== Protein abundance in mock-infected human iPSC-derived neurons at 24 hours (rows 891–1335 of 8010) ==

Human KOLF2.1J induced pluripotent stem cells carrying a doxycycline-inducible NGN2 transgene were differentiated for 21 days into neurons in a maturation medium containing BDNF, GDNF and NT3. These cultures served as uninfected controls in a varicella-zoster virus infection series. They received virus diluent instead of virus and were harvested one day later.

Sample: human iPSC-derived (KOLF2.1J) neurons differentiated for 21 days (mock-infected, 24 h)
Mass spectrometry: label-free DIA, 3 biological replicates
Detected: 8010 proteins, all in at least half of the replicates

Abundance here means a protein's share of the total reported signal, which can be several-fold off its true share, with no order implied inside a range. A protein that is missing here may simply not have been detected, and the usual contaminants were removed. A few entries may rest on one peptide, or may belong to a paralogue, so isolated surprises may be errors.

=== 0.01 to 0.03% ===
ABAT (4-aminobutyrate aminotransferase, mitochondrial)
ABHD10 (Palmitoyl-protein thioesterase ABHD10, mitochondrial)
ACSL3 (Fatty acid CoA ligase Acsl3)
ADSS2 (Adenylosuccinate synthetase isozyme 2)
AGK (Acylglycerol kinase, mitochondrial)
AGPAT1 (1-acyl-sn-glycerol-3-phosphate acyltransferase alpha)
AIFM1 (Apoptosis-inducing factor 1, mitochondrial)
AIMP2 (Aminoacyl tRNA synthase complex-interacting multifunctional protein 2)
AK3 (GTP:AMP phosphotransferase AK3, mitochondrial)
AKR1E2 (1,5-anhydro-D-fructose reductase)
AKR7A2/AKR7L (Aflatoxin B1 aldehyde reductase member 2)
ALDH4A1 (Delta-1-pyrroline-5-carboxylate dehydrogenase, mitochondrial)
ALDH5A1 (Succinate-semialdehyde dehydrogenase, mitochondrial)
ALDOC (Fructose-bisphosphate aldolase C)
AMPD2 (AMP deaminase 2)
ANKFY1 (Rabankyrin-5)
ANP32B (Acidic leucine-rich nuclear phosphoprotein 32 family member B)
AP1G1 (AP-1 complex subunit gamma-1)
AP3D1 (AP-3 complex subunit delta-1)
AP3M1 (AP-3 complex subunit mu-1)
APEH (Acylamino-acid-releasing enzyme)
API5 (Apoptosis inhibitor 5)
ARPC5 (Actin-related protein 2/3 complex subunit 5)
ASAH1 (Acid ceramidase)
ASMTL (Probable bifunctional dTTP/UTP pyrophosphatase/methyltransferase protein)
ASNS (Asparagine synthetase [glutamine-hydrolyzing])
ATAD1 (Outer mitochondrial transmembrane helix translocase)
ATL1 (Atlastin-1)
ATP2A2 (Sarcoplasmic/endoplasmic reticulum calcium ATPase 2)
ATP5MK (ATP synthase F(0) complex subunit k, mitochondrial)
ATP6V0C (V-type proton ATPase 16 kDa proteolipid subunit c)
ATP6V1D (V-type proton ATPase subunit D)
ATP9A (Probable phospholipid-transporting ATPase IIA)
BCAP31 (B-cell receptor-associated protein 31)
BZW1 (eIF5-mimic protein 2)
CACYBP (Calcyclin-binding protein)
CAMKV (CaM kinase-like vesicle-associated protein)
CAP2 (Adenylyl cyclase-associated protein 2)
CAPN1 (Calpain-1 catalytic subunit)
CARHSP1 (Calcium-regulated heat-stable protein 1)
CARM1 (Histone-arginine methyltransferase CARM1)
CASP6 (Caspase-6)
CBR1 (Carbonyl reductase [NADPH] 1)
CDIPT (CDP-diacylglycerol--inositol 3-phosphatidyltransferase)
CENPV (Centromere protein V)
CISD1 (CDGSH iron-sulfur domain-containing protein 1)
CLASP1 (CLIP-associating protein 1)
CLIC4 (Chloride intracellular channel protein 4)
CLIP2 (CAP-Gly domain-containing linker protein 2)
CNP (2',3'-cyclic-nucleotide 3'-phosphodiesterase)
COMT (Catechol O-methyltransferase)
COPG2 (Coatomer subunit gamma-2)
COPS2 (COP9 signalosome complex subunit 2)
COPS3 (COP9 signalosome complex subunit 3)
COPS4 (COP9 signalosome complex subunit 4)
COPS6 (COP9 signalosome complex subunit 6)
CPNE3 (Copine-3)
CRACD (Capping protein-inhibiting regulator of actin dynamics)
CRK (Adapter molecule crk)
CRTAC1 (Cartilage acidic protein 1)
CSDE1 (Cold shock domain-containing protein E1)
CTNNB1 (Catenin beta-1)
CUL3 (Cullin-3)
CUTA (Protein CutA)
CYP51A1 (Lanosterol 14-alpha demethylase)
DAD1 (Dolichyl-diphosphooligosaccharide--protein glycosyltransferase subunit DAD1)
DBNL (Drebrin-like protein)
DCTN4 (Dynactin subunit 4)
DDTL/DDT (D-dopachrome decarboxylase-like protein)
DHCR7 (7-dehydrocholesterol reductase)
DHX15 (ATP-dependent RNA helicase DHX15)
DIRAS1 (GTP-binding protein Di-Ras1)
DNAJA1 (DnaJ homolog subfamily A member 1)
DNAJB11 (DnaJ homolog subfamily B member 11)
DRAP1 (Dr1-associated corepressor)
DUSP3 (Dual specificity protein phosphatase 3)
DYNLRB1 (Dynein light chain roadblock-type 1)
EBP (3-beta-hydroxysteroid-Delta(8),Delta(7)-isomerase)
EEF1D (Elongation factor 1-delta)
EIF1AX/EIF1AY (Eukaryotic translation initiation factor 1A, X-chromosomal)
EIF2B3 (Translation initiation factor eIF2B subunit gamma)
EIF2S1 (Eukaryotic translation initiation factor 2 subunit 1)
EIF2S3/EIF2S3B (Eukaryotic translation initiation factor 2 subunit 3)
EIF3B (Eukaryotic translation initiation factor 3 subunit B)
EIF3G (Eukaryotic translation initiation factor 3 subunit G)
EIF4G1 (Eukaryotic translation initiation factor 4 gamma 1)
ELAVL3 (ELAV-like protein 3)
EML4 (Echinoderm microtubule-associated protein-like 4)
EPB41 (Protein 4.1)
EPRS1 (Bifunctional glutamate/proline--tRNA ligase)
ERGIC1 (Endoplasmic reticulum-Golgi intermediate compartment protein 1)
ERP44 (Endoplasmic reticulum resident protein 44)
EWSR1 (RNA-binding protein EWS)
FAHD1 (Oxaloacetate tautomerase FAHD1, mitochondrial)
FAM98B (Protein FAM98B)
FBLL1 (RNA 2'-O-methyltransferase FBLL1)
FIS1 (Mitochondrial fission 1 protein)
FSD1 (Fibronectin type III and SPRY domain-containing protein 1)
FXR1 (RNA-binding protein FXR1)
G3BP2 (Ras GTPase-activating protein-binding protein 2)
GLS (Glutaminase kidney isoform, mitochondrial)
GNA13 (Guanine nucleotide-binding protein subunit alpha-13)
GNL1 (Guanine nucleotide-binding protein-like 1)
GNPDA1/GNPDA2 (Glucosamine-6-phosphate deaminase 1)
GPD2 (Glycerol-3-phosphate dehydrogenase, mitochondrial)
GPS1 (COP9 signalosome complex subunit 1)
GPX1 (Glutathione peroxidase 1)
GRHPR (Glyoxylate reductase/hydroxypyruvate reductase)
GSS (Glutathione synthetase)
GSTM2/GSTM4/GSTM1 (Glutathione S-transferase Mu 2)
HADHB (Trifunctional enzyme subunit beta, mitochondrial)
HDAC2 (Histone deacetylase 2)
HM13 (Signal peptide peptidase)
HNRNPLL (Heterogeneous nuclear ribonucleoprotein L-like)
HNRNPUL1 (Heterogeneous nuclear ribonucleoprotein U-like protein 1)
HPRT1 (Hypoxanthine-guanine phosphoribosyltransferase)
HUWE1 (E3 ubiquitin-protein ligase HUWE1)
IARS2 (Isoleucine--tRNA ligase, mitochondrial)
IPO7 (Importin-7)
IPO9 (Importin-9)
IRGQ (Immunity-related GTPase family Q protein)
ISOC1 (Isochorismatase domain-containing protein 1)
KIDINS220 (Kinase D-interacting substrate of 220 kDa)
KIF21A (Kinesin-like protein KIF21A)
KPNA6 (Importin subunit alpha-7)
LAMP1 (Lysosome-associated membrane glycoprotein 1)
LANCL1 (Glutathione S-transferase LANCL1)
LARP1 (La-related protein 1)
LARS1 (Leucine--tRNA ligase, cytoplasmic)
LCMT1 (Leucine carboxyl methyltransferase 1)
LETM1 (Mitochondrial proton/calcium exchanger protein)
LMAN1 (Protein ERGIC-53)
LMNB2 (Lamin-B2)
LONP1 (Lon protease homolog, mitochondrial)
LPCAT1 (Lysophosphatidylcholine acyltransferase 1)
LRRC40 (Leucine-rich repeat-containing protein 40)
LSM12 (Protein LSM12)
LSM4 (U6 snRNA-associated Sm-like protein LSm4)
LSS (Lanosterol synthase)
MAGOH/MAGOHB (Protein mago nashi homolog)
MAP1A (Microtubule-associated protein 1A)
MAP1S (Microtubule-associated protein 1S)
MAP2K2/MAP2K1 (Dual specificity mitogen-activated protein kinase kinase 2)
MAP2K4 (Dual specificity mitogen-activated protein kinase kinase 4)
MARK2 (Serine/threonine-protein kinase MARK2)
MEAK7 (MTOR-associated protein MEAK7)
MESD (LRP chaperone MESD)
MTHFD1 (C-1-tetrahydrofolate synthase, cytoplasmic)
MTPN (Myotrophin)
MVD (Diphosphomevalonate decarboxylase)
MYG1 (MYG1 exonuclease)
MYL12A/MYL12B/MYL9 (Myosin regulatory light chain 12A)
MYO18A (Unconventional myosin-XVIIIa)
MYO1B (Unconventional myosin-Ib)
NAMPT (Nicotinamide phosphoribosyltransferase)
NAPA (Alpha-soluble NSF attachment protein)
NAXE (NAD(P)H-hydrate epimerase)
NDUFB6 (NADH dehydrogenase [ubiquinone] 1 beta subcomplex subunit 6)
NDUFV1 (NADH dehydrogenase [ubiquinone] flavoprotein 1, mitochondrial)
NEDD8 (Ubiquitin-like protein NEDD8)
NEO1 (Neogenin)
NIPSNAP2 (Protein NipSnap homolog 2)
NMT1 (Glycylpeptide N-tetradecanoyltransferase 1)
NOP58 (Nucleolar protein 58)
OSBPL8 (Oxysterol-binding protein-related protein 8)
PABPN1/PABPN1L (Polyadenylate-binding protein 2)
PACS1 (Phosphofurin acidic cluster sorting protein 1)
PARP1 (Poly [ADP-ribose] polymerase 1)
PCYOX1L (Prenylcysteine oxidase 1-like)
PDCD6IP (Programmed cell death 6-interacting protein)
PDE6D (Retinal rod rhodopsin-sensitive cGMP 3',5'-cyclic phosphodiesterase subunit delta)
PDXP (Chronophin)
PFKL (ATP-dependent 6-phosphofructokinase, liver type)
PFKP (ATP-dependent 6-phosphofructokinase, platelet type)
PITHD1 (PITH domain-containing protein 1)
PLBD2 (Putative phospholipase B-like 2)
PLCL1 (Inactive phospholipase C-like protein 1)
PLCXD3 (PI-PLC X domain-containing protein 3)
PLPPR3 (Phospholipid phosphatase-related protein type 3)
PLXNA1/PLXNA2 (Plexin-A1)
POR (NADPH--cytochrome P450 reductase)
PPAT (Amidophosphoribosyltransferase)
PPFIA3 (Liprin-alpha-3)
PPP2R2A (Serine/threonine-protein phosphatase 2A 55 kDa regulatory subunit B alpha isoform)
PPP2R5B (Serine/threonine-protein phosphatase 2A 56 kDa regulatory subunit beta isoform)
PPP2R5E (Serine/threonine-protein phosphatase 2A 56 kDa regulatory subunit epsilon isoform)
PREPL (Prolyl endopeptidase-like)
PRKCE (Protein kinase C epsilon type)
PRKCSH (Glucosidase 2 subunit beta)
PRKG1 (cGMP-dependent protein kinase 1)
PRPF19 (Pre-mRNA-processing factor 19)
PSMD6 (26S proteasome non-ATPase regulatory subunit 6)
PSMD7 (26S proteasome non-ATPase regulatory subunit 7)
PSPC1 (Paraspeckle component 1)
PTPRS (Receptor-type tyrosine-protein phosphatase S)
PUF60 (Poly(U)-binding-splicing factor PUF60)
RAB2B (Ras-related protein Rab-2B)
RAB5A (Ras-related protein Rab-5A)
RABGAP1 (Rab GTPase-activating protein 1)
RBM39 (RNA-binding protein 39)
REEP1 (Receptor expression-enhancing protein 1)
REEP5 (Receptor expression-enhancing protein 5)
RHEB (GTP-binding protein Rheb)
RPL29 (Large ribosomal subunit protein eL29)
RPS12 (Small ribosomal subunit protein eS12)
RPS29 (Small ribosomal subunit protein uS14)
RPS6KA3 (Ribosomal protein S6 kinase alpha-3)
SAP18 (Histone deacetylase complex subunit SAP18)
SARM1 (NAD(+) hydrolase SARM1)
SARNP (SAP domain-containing ribonucleoprotein)
SCAMP5 (Secretory carrier-associated membrane protein 5)
SDCBP (Syntenin-1)
SDHA (Succinate dehydrogenase [ubiquinone] flavoprotein subunit, mitochondrial)
SDHB (Succinate dehydrogenase [ubiquinone] iron-sulfur subunit, mitochondrial)
SEC23A (Protein transport protein Sec23A)
SEC31A (Protein transport protein Sec31A)
SESTD1 (SEC14 domain and spectrin repeat-containing protein 1)
SF3B1 (Splicing factor 3B subunit 1)
SF3B2 (Splicing factor 3B subunit 2)
SF3B3 (Splicing factor 3B subunit 3)
SH3GLB1 (Endophilin-B1)
SHTN1 (Shootin-1)
SLC17A6 (Vesicular glutamate transporter 2)
SLC2A1 (Solute carrier family 2, facilitated glucose transporter member 1)
SLC7A5 (Large neutral amino acids transporter small subunit 1)
SMAP1 (Stromal membrane-associated protein 1)
SMS (Spermine synthase)
SNAP25 (Synaptosomal-associated protein 25)
SNRPA1 (U2 small nuclear ribonucleoprotein A')
SNRPD1 (Small nuclear ribonucleoprotein Sm D1)
SNX4 (Sorting nexin-4)
SOD2 (Superoxide dismutase [Mn], mitochondrial)
SPCS2 (Signal peptidase complex subunit 2)
SRCIN1 (SRC kinase signaling inhibitor 1)
SRSF11 (Serine/arginine-rich splicing factor 11)
SUGP2 (SURP and G-patch domain-containing protein 2)
SYNGR1 (Synaptogyrin-1)
TFAM (Transcription factor A, mitochondrial)
TFG (Protein TFG)
TIMM44 (Mitochondrial import inner membrane translocase subunit TIM44)
TIPRL (TIP41-like protein)
TMEFF1 (Tomoregulin-1)
TMEM33 (Transmembrane protein 33)
TMPO (Lamina-associated polypeptide 2, isoforms beta/gamma)
TOLLIP (Toll-interacting protein)
TOP2B (DNA topoisomerase 2-beta)
TRIO (Triple functional domain protein)
TWF1 (Twinfilin-1)
U2AF1 (Splicing factor U2AF 35 kDa subunit)
UBAP2L (Ubiquitin-associated protein 2-like)
UBE2E2 (Ubiquitin-conjugating enzyme E2 E2)
UBFD1 (Ubiquitin domain-containing protein UBFD1)
UFD1 (Ubiquitin recognition factor in ER-associated degradation protein 1)
UGGT1 (UDP-glucose:glycoprotein glucosyltransferase 1)
USO1 (General vesicular transport factor p115)
VBP1 (Prefoldin subunit 3)
VKORC1L1 (Vitamin K epoxide reductase complex subunit 1-like protein 1)
VPS29 (Vacuolar protein sorting-associated protein 29)
VTA1 (Vacuolar protein sorting-associated protein VTA1 homolog)
WBP2 (WW domain-binding protein 2)
WDR37 (WD repeat-containing protein 37)
WDR77 (Methylosome protein WDR77)
WDR82 (WD repeat-containing protein 82)

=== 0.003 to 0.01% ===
ACAA2 (3-ketoacyl-CoA thiolase, mitochondrial)
ACIN1 (Apoptotic chromatin condensation inducer in the nucleus)
ACOT9 (Acyl-coenzyme A thioesterase 9, mitochondrial)
AFG3L2 (Mitochondrial inner membrane m-AAA protease component AFG3L2)
AHCYL2 (Adenosylhomocysteinase 3)
AHNAK2 (Protein AHNAK2)
AIP (AH receptor-interacting protein)
AKAP12 (A-kinase anchor protein 12)
AP3B1/AP3B2 (AP-3 complex subunit beta-1)
ARG2 (Arginase-2, mitochondrial)
ARHGAP35 (Rho GTPase-activating protein 35)
ATAD3A (ATPase family AAA domain-containing protein 3A)
ATP1A1 (Sodium/potassium-transporting ATPase subunit alpha-1)
ATP5MJ (ATP synthase F(0) complex subunit j, mitochondrial)
BCLAF1 (Bcl-2-associated transcription factor 1)
BOLA2 (BolA-like protein 2)
BPGM (Bisphosphoglycerate mutase)
BRSK2/BRSK1 (Serine/threonine-protein kinase BRSK2)
BSCL2 (Seipin)
BUB3 (Mitotic checkpoint protein BUB3)
CADM4 (Cell adhesion molecule 4)
CALB1 (Calbindin)
CAPN2 (Calpain-2 catalytic subunit)
CAPRIN1 (Caprin-1)
CBX1 (Chromobox protein homolog 1)
CCDC124 (Coiled-coil domain-containing protein 124)
CCDC39 (Coiled-coil domain-containing protein 39)
CD47 (Leukocyte surface antigen CD47)
CDC37 (Hsp90 co-chaperone Cdc37)
CDH2 (Cadherin-2)
CDV3 (Protein CDV3 homolog)
CISD2 (CDGSH iron-sulfur domain-containing protein 2)
CNBP (CCHC-type zinc finger nucleic acid binding protein)
COPE (Coatomer subunit epsilon)
CRAT (Carnitine O-acetyltransferase)
CSNK2A2 (Casein kinase II subunit alpha')
CSNK2B (Casein kinase II subunit beta)
CUL2 (Cullin-2)
CYB5R1 (NADH-cytochrome b5 reductase 1)
CYC1 (Cytochrome c1, heme protein, mitochondrial)
CYTH3/CYTH2/CYTH1 (Cytohesin-3)
DCTN6 (Dynactin subunit 6)
DERL1 (Derlin-1)
DIABLO (Diablo IAP-binding mitochondrial protein)
DLAT (Dihydrolipoyllysine-residue acetyltransferase component of pyruvate dehydrogenase complex, mitochondrial)
DLG3 (Disks large homolog 3)
DNAJC6 (Auxilin)
DYNC1I1 (Cytoplasmic dynein 1 intermediate chain 1)
EIF2S2 (Eukaryotic translation initiation factor 2 subunit 2)
EIF3D (Eukaryotic translation initiation factor 3 subunit D)
EIF3E (Eukaryotic translation initiation factor 3 subunit E)
EIF3F (Eukaryotic translation initiation factor 3 subunit F)
EIF3H (Eukaryotic translation initiation factor 3 subunit H)
ELOB (Elongin-B)
EPHB2 (Ephrin type-B receptor 2)
ERC1 (ELKS/Rab6-interacting/CAST family member 1)
ERLIN2 (Erlin-2)
ERO1A (ERO1-like protein alpha)
EXOC4 (Exocyst complex component 4)
FADS2 (Acyl-CoA 6-desaturase)
FAF2 (FAS-associated factor 2)
FLII (Protein flightless-1 homolog)
FNBP1L (Formin-binding protein 1-like)
GABARAP/GABARAPL2/GABARAPL1 (Gamma-aminobutyric acid receptor-associated protein)
GAPVD1 (GTPase-activating protein and VPS9 domain-containing protein 1)
GATD1 (Glutamine amidotransferase-like class 1 domain-containing protein 1)
GDPD1 (Lysophospholipase D GDPD1)
GGH (Gamma-glutamyl hydrolase)
GMFB (Glia maturation factor beta)
GNA11 (Guanine nucleotide-binding protein subunit alpha-11)
GPD1L (Glycerol-3-phosphate dehydrogenase 1-like protein)
GPSM1 (G-protein-signaling modulator 1)
GPX4 (Phospholipid hydroperoxide glutathione peroxidase GPX4)
GRB2 (Growth factor receptor-bound protein 2)
GRIPAP1 (GRIP1-associated protein 1)
GSPT1/GSPT2 (Eukaryotic peptide chain release factor GTP-binding subunit ERF3A)
GSPT2 (Eukaryotic peptide chain release factor GTP-binding subunit ERF3B)
H1-10 (Histone H1.10)
HADH (Hydroxyacyl-coenzyme A dehydrogenase, mitochondrial)
HNRNPF (Heterogeneous nuclear ribonucleoprotein F)
HPCAL1 (Hippocalcin-like protein 1)
HSD17B4 (Peroxisomal multifunctional enzyme type 2)
HSPA13 (Heat shock 70 kDa protein 13)
IDH3A (Isocitrate dehydrogenase [NAD] subunit alpha, mitochondrial)
IDI1 (Isopentenyl-diphosphate Delta-isomerase 1)
ITPA (Inosine triphosphate pyrophosphatase)
KBTBD11 (Kelch repeat and BTB domain-containing protein 11)
KIF1A (Kinesin-like protein KIF1A)
KPNA2 (Importin subunit alpha-1)
KPNA4 (Importin subunit alpha-3)
LAMP2 (Lysosome-associated membrane glycoprotein 2)
LIN28B (Protein lin-28 homolog B)
LINGO1 (Leucine-rich repeat and immunoglobulin-like domain-containing nogo receptor-interacting protein 1)
LNPK (Endoplasmic reticulum junction formation protein lunapark)
LRRC57 (Leucine-rich repeat-containing protein 57)
LRRK1 (Leucine-rich repeat serine/threonine-protein kinase 1)
MACROD1 (ADP-ribose glycohydrolase MACROD1)
MAP2K1 (Dual specificity mitogen-activated protein kinase kinase 1)
MMS19 (MMS19 nucleotide excision repair protein homolog)
MPZL1 (Myelin protein zero-like protein 1)
MTCH1 (Mitochondrial carrier homolog 1)
MTCL3 (Microtubule cross-linking factor 3)
MVK (Mevalonate kinase)
MYO1C (Unconventional myosin-Ic)
NAA15 (N-alpha-acetyltransferase 15, NatA auxiliary subunit)
NDUFA10 (NADH dehydrogenase [ubiquinone] 1 alpha subcomplex subunit 10, mitochondrial)
NDUFA11 (NADH dehydrogenase [ubiquinone] 1 alpha subcomplex subunit 11)
NDUFA12 (NADH dehydrogenase [ubiquinone] 1 alpha subcomplex subunit 12)
NDUFS5 (NADH dehydrogenase [ubiquinone] iron-sulfur protein 5)
NLN (Neurolysin, mitochondrial)
NSFL1C (NSFL1 cofactor p47)
NT5C2 (Cytosolic purine 5'-nucleotidase)
NT5DC2 (5'-nucleotidase domain-containing protein 2)
OAT (Ornithine aminotransferase, mitochondrial)
P2RX3 (P2X purinoceptor 3)
PAPSS1 (Bifunctional 3'-phosphoadenosine 5'-phosphosulfate synthase 1)
PBDC1 (Protein PBDC1)
PCCA (Propionyl-CoA carboxylase alpha chain, mitochondrial)
PGRMC1 (Membrane-associated progesterone receptor component 1)
PITPNC1 (Cytoplasmic phosphatidylinositol transfer protein 1)
PNP (Purine nucleoside phosphorylase)
PPIP5K2/PPIP5K1 (Inositol hexakisphosphate and diphosphoinositol-pentakisphosphate kinase 2)
PPM1A/PPM1B (Protein phosphatase 1A)
PPM1E (Protein phosphatase 1E)
PPM1H (Protein phosphatase 1H)
PPP5C (Serine/threonine-protein phosphatase 5)
PRPSAP2 (Phosphoribosyl pyrophosphate synthase-associated protein 2)
PRR36 (Proline-rich protein 36)
PSMF1 (Proteasome inhibitor PI31 subunit)
QARS1 (Glutamine--tRNA ligase)
RAB21 (Ras-related protein Rab-21)
RAB23 (Ras-related protein Rab-23)
RAB33A (Ras-related protein Rab-33A)
RAB35 (Ras-related protein Rab-35)
RAB4A (Ras-related protein Rab-4A)
RBBP4 (Histone-binding protein RBBP4)
RHOC (Rho-related GTP-binding protein RhoC)
RIMS1 (Regulating synaptic membrane exocytosis protein 1)
RNPS1 (RNA-binding protein with serine-rich domain 1)
RPL36AL/RPL36A (Ribosomal protein eL42-like)
RPL37AP8/RPL37A (Putative ribosomal protein eL43-like)
RSU1 (Ras suppressor protein 1)
RTCA (RNA 3'-terminal phosphate cyclase)
SCAMP1 (Secretory carrier-associated membrane protein 1)
SEC11A (Signal peptidase complex catalytic subunit SEC11A)
SEC11C (Signal peptidase complex catalytic subunit SEC11C)
SEC24C (Protein transport protein Sec24C)
SF1 (Splicing factor 1)
SMARCC2 (SWI/SNF complex subunit SMARCC2)
SNU13 (NHP2-like protein 1)
SNX1/SNX2 (Sorting nexin-1)
SPTBN2 (Spectrin beta chain, non-erythrocytic 2)
SRSF10 (Serine/arginine-rich splicing factor 10)
SRSF9 (Serine/arginine-rich splicing factor 9)
SSRP1 (FACT complex subunit SSRP1)
STT3B (Dolichyl-diphosphooligosaccharide--protein glycosyltransferase subunit STT3B)
SUMO4/SUMO2/SUMO3 (Small ubiquitin-related modifier 4)
SYT7 (Synaptotagmin-7)
TCAF1 (TRPM8 channel-associated factor 1)
TES (Testin)
THAP5 (THAP domain-containing protein 5)
TIAL1/TIA1 (Nucleolysin TIAR)
TIMM50 (Mitochondrial import inner membrane translocase subunit TIM50)
TMEM11 (Transmembrane protein 11, mitochondrial)
TMEM126A (Transmembrane protein 126A)
TNKS1BP1 (182 kDa tankyrase-1-binding protein)
TNPO2 (Transportin-2)
TPD52 (Tumor protein D52)
TPD52L2 (Tumor protein D54)
TPM4 (Tropomyosin alpha-4 chain)
TPPP (Tubulin polymerization-promoting protein)
TRIM23 (E3 ubiquitin-protein ligase TRIM23)
TRIM3 (Tripartite motif-containing protein 3)
TXNDC5 (Thioredoxin domain-containing protein 5)
UBA2 (SUMO-activating enzyme subunit 2)
UBA5 (Ubiquitin-like modifier-activating enzyme 5)
UBA6 (Ubiquitin-like modifier-activating enzyme 6)
UBE2K (Ubiquitin-conjugating enzyme E2 K)
USP7 (Ubiquitin carboxyl-terminal hydrolase 7)
USP9Y/USP9X (Ubiquitin carboxyl-terminal hydrolase 9Y)
WDR7 (WD repeat-containing protein 7)
ZNF207 (BUB3-interacting and GLEBS motif-containing protein ZNF207)